# phosphoglycerate kinase 1 (XP_023489951.1), Equus caballus

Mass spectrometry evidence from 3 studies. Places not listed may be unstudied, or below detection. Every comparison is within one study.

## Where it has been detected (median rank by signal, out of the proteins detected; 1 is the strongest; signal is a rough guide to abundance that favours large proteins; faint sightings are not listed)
* gluteal muscle — rank 34 of 310 (1 study)
* conceptus — rank 130 of 730 (1 study)

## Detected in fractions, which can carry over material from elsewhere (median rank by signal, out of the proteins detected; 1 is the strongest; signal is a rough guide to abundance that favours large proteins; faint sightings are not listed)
* uterine fluid, extracellular vesicles — rank 210 of 950 (1 study)